Macaca fascicularis Endoplasmic reticulum junction formation protein lunapark (LNPK) [A0A2K5TXW3]

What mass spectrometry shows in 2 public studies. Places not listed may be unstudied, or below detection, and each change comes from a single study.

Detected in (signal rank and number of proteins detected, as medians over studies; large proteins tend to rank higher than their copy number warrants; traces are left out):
  cerebral cortex: #2100 of 5300 (1 study)
  spinal cord: #2400 of 5200 (1 study)

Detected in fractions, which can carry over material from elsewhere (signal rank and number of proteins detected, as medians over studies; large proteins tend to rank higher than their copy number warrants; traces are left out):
  cerebral cortex, synaptosomes: #1800 of 7900 (1 study)